## Short-chain fatty acids in human infant feces at 2.5 months of age

Stool samples from a birth cohort of children were collected by parents at home and frozen within a day. Five short-chain fatty acids were measured by targeted gas chromatography–mass spectrometry. These acids are made mainly by gut bacteria fermenting carbohydrates and proteins that escape digestion. The branched forms, isobutyric and isovaleric acid, come largely from the breakdown of amino acids. At this age the group includes both breastfed and non-breastfed infants.

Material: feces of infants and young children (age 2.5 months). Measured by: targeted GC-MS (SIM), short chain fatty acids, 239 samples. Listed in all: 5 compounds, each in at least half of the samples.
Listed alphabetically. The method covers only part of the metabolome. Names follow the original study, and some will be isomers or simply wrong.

* Butyric acid
* Isobutyric acid
* Isovaleric acid
* Propionic acid
* Valeric acid

Only a small targeted panel of five acids was measured, so this is not a survey of all fecal metabolites.